**NCU02887, Voltage-gated potassium channel beta-2 subunit, Neurospora crassa**

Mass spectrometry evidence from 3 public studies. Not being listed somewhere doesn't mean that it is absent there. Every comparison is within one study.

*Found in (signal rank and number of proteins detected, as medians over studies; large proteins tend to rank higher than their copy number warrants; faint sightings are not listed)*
• mycelium [no. 280 of 3600 (1 study)]
• conidia [no. 440 of 3600 (1 study)]
• cultured cells [no. 510 of 3200 (2 studies, 250 to 760)]